== Rhodotorula toruloides RHTO_05841 60S ribosomal export protein NMD3 ==

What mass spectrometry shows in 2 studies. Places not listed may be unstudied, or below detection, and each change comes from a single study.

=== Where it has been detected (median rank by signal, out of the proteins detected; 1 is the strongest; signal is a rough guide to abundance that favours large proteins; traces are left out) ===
cultured cells	no. 1700 of 3000 (2 studies, 1300 to 2100)

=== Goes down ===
120 h stationary phase vs 48 h exponential phase, in Rhodotorula toruloides cells grown on xylose in batch bioreactors: 3.1-fold (n=3)
168 h late stationary phase vs 48 h exponential phase, in Rhodotorula toruloides cells grown on xylose in batch bioreactors: 2-fold (n=3)